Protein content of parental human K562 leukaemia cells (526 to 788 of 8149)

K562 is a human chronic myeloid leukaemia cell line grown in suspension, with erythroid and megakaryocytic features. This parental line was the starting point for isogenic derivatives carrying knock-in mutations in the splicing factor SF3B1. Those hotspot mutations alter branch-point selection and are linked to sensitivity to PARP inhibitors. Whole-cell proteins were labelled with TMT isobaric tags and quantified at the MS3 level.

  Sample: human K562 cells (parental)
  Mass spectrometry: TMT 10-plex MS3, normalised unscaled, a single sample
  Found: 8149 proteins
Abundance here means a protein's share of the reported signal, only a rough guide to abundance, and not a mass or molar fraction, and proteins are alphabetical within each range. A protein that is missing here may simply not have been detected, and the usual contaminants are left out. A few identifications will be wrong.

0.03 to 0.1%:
Gene	Accession
ACADM	P11310
ACADVL	P49748
ACSL3	O95573
ACSM3	Q53FZ2
ACY1	Q03154
ADH5	P11766
ADK	P55263
AGL	P35573
AGPS	O00116
ALDH9A1	P49189
ANP32B	Q92688
ANXA11	P50995
AP2M1	Q96CW1
AP3B1	O00203
ARFGEF1	Q9Y6D6
ARHGEF2	Q92974
ARID1A	O14497
ARPC2	O15144
ASCC3	Q8N3C0
ASH2L	Q9UBL3
ATP5IF1	Q9UII2
ATP6V1B2	P21281
BIRC6	Q9NR09
BLMH	Q13867
BLVRB	P30043
BMP2K	Q9NSY1
BMS1	Q14692
BOD1L1	Q8NFC6
BRD4	O60885
BRIX1	Q8TDN6
C9orf64	GENCDS_ENST00000376344.7
CALB1	P05937
CAPRIN1	Q14444
CAPZA1	P52907
CBX5	P45973
CCAR1	Q8IX12
CCAR2	Q8N163
CCDC88A	Q3V6T2
CD2AP	Q9Y5K6
CDC5L	Q99459
CEP170	Q5SW79
CHCHD3	Q9NX63
CHD1	O14646
CHORDC1	Q9UHD1
CLASP2	O75122
CLIP1	P30622
CLUH	O75153
CNDP2	Q96KP4
COPG1	Q9Y678
COPG2	Q9UBF2
CTNNA1	P35221
CUL3	Q13618
CUL4A	Q13619
DCTN2	Q13561
DDX42	Q86XP3
DHX29	Q7Z478
DHX30	Q7L2E3
DNAJA2	O60884
DNAJB1	P25685
DOCK8	Q8NF50
DRG1	Q9Y295
DYNC1LI1	Q9Y6G9
EBNA1BP2	Q99848
ECHS1	P30084
EDC4	Q6P2E9
EHD1	Q9H4M9
EIF2B1	Q14232
EIF2S1	P05198
EIF2S3	P41091
EIF3CL	B5ME19
EIF3E	P60228
EIF3I	Q13347
EIF3J	O75822
EIF3L	Q9Y262
EIF4A3	P38919
EIF4B	P23588
EPB41L2	O43491
ERH	P84090
EXOSC10	Q01780
FAF1	Q9UNN5
FANCI	Q9NVI1
FBL	P22087
FHOD1	Q9Y613
FLII	Q13045
G3BP1	Q13283
GCC2	Q8IWJ2
GENCDS_ENST00000399034.7	GENCDS_ENST00000399034.7
GENCDS_ENST00000423034.6	GENCDS_ENST00000423034.6
GFM1	Q96RP9
GLG1	Q92896
GLO1	Q04760
GLOD4	Q9HC38
GLUD1	P00367
GOT1	P17174
GOT2	P00505
GSR	P00390
GTF3C1	Q12789
H2AFY	GENCDS_ENST00000510038.1
HBS1L	Q9Y450
HDAC1	Q13547
HK2	P52789
HMGN1	P05114
HMGN2	P05204
HNRNPAB	Q99729
HNRNPDL	O14979
HNRNPLL	Q8WVV9
HNRNPUL1	Q9BUJ2
HSD17B4	P51659
HTATSF1	O43719
IDE	P14735
IDH2	P48735
KDM1A	O60341
KDM3B	Q7LBC6
KIF4A	O95239
LIG1	P18858
LIG3	P49916
LMAN1	P49257
LMNB2	Q03252
LTN1	O94822
MAGED2	Q9UNF1
MORC3	Q14149
MOV10	Q9HCE1
MPP1	Q00013
MTA2	O94776
MTOR	P42345
MTPN	P58546
MYL4	P12829
MYO6	Q9UM54
NANS	Q9NR45
NAP1L4	Q99733
NBAS	A2RRP1
NCBP1	Q09161
NDC80	O14777
NMT1	P30419
NOC2L	Q9Y3T9
NSF	P46459
NUP133	Q8WUM0
NUP155	O75694
NUP160	Q12769
OGDH	Q02218
OSBP	P22059
OSBPL8	Q9BZF1
OXCT1	P55809
PAK2	Q13177
PCMT1	P22061
PDIA6	Q15084
PDLIM5	Q96HC4
PDS5B	Q9NTI5
PHB	GENCDS_ENST00000614445.4
PHGDH	O43175
PNN	Q9H307
POLR2B	P30876
PPA2	Q9H2U2
PPIG	Q13427
PPIP5K2	O43314
PPME1	Q9Y570
PPP1CC	P36873
PPP1R12A	O14974
PPP5C	P53041
PRDX2	P32119
PRMT1	Q99873
PRMT5	O14744
PRPF4B	GENCDS_ENST00000337659.10
PSAT1	Q9Y617
PSMA1	P25786
PSMA3	P25788
PSMA6	P60900
PSMA7	O14818
PSMC4	P43686
PSMC6	P62333
PSMD4	P55036
PSMD5	Q16401
PSME1	Q06323
PTGES3	Q15185
PTPN11	Q06124
PTPRC	P08575
PUS7	Q96PZ0
RAB10	P61026
RAB3GAP2	Q9H2M9
RBBP6	Q7Z6E9
RBM12B	Q8IXT5
RBM14	Q96PK6
ROCK1	Q13464
RPAP3	Q9H6T3
RPL10	P27635
RPL13	P26373
RPL21	P46778
RPL24	P83731
RPL30	P62888
RPL6	Q02878
RPL9	P32969
RPLP2	P05387
RPS10	P46783
RPS12	P25398
RPS19	P39019
RPS5	P46782
RPS6KA1	Q15418
RPS8	P62241
RPS9	P46781
RSF1	Q96T23
RTRAF	Q9Y224
SART1	O43290
SDHB	P21912
SEC24C	P53992
SERPINB9	P50453
SERPINH1	P50454
SF3A3	Q12874
SLC25A1	P53007
SLC25A13	Q9UJS0
SLC25A24	Q6NUK1
SLC3A2	P08195
SLTM	Q9NWH9
SMS	P52788
SNAP29	O95721
SNRNP70	P08621
SNRPA	P09012
SNW1	Q13573
SOD1	P00441
SRP54	P61011
SRPRA	P08240
SRSF1	Q07955
SRSF3	P84103
SRSF6	Q13247
SSBP1	Q04837
SSRP1	Q08945
STAU1	O95793
STRAP	Q9Y3F4
STXBP2	Q15833
SUB1	P53999
SUPT5H	O00267
SYMPK	Q92797
TACC3	Q9Y6A5
TFAM	Q00059
THOP1	P52888
THUMPD1	Q9NXG2
TJP1	Q07157
TNKS1BP1	Q9C0C2
TPX2	Q9ULW0
TRMT10C	Q7L0Y3
TTC1	Q99614
TUBB6	Q9BUF5
TXN	P10599
TXNDC5	Q8NBS9
TXNRD1	Q16881
UBAC1	Q9BSL1
UBAP2L	Q14157
UBE2L3	P68036
UBE3A	Q05086
UCHL5	Q9Y5K5
UFL1	O94874
UNC45A	Q9H3U1
UQCRC2	P22695
USP24	Q9UPU5
UTP14A	Q9BVJ6
VBP1	P61758
WASHC2C	Q9Y4E1
WDHD1	O75717
XPOT	O43592
XRN2	Q9H0D6
ZC3H15	Q8WU90
ZC3HAV1	Q7Z2W4
ZFR	Q96KR1
ZMYND8	Q9ULU4